**CBP1, At2g28790 in Arabidopsis thaliana**

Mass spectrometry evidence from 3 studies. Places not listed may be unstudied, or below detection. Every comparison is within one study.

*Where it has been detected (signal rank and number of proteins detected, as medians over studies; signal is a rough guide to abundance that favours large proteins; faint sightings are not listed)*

- seed | rank 530 of 1400 (1 study)

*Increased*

- lincomycin vs untreated, in Col-0 — 6-day-old Arabidopsis thaliana Col-0 seedlings — 2.8× (n=3)
- lincomycin vs untreated, in gun1-102 mutant — 6-day-old Arabidopsis thaliana gun1-102 mutant seedlings — 2× (n=3)

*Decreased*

- 72 h vs 48 h after imbibition — seeds of Arabidopsis thaliana Col-0 — 3.5× (n=3)
- var1-1 mutant vs wild type, under cold stress at 12 °C — whole Arabidopsis thaliana plants — 3.1× (n=3)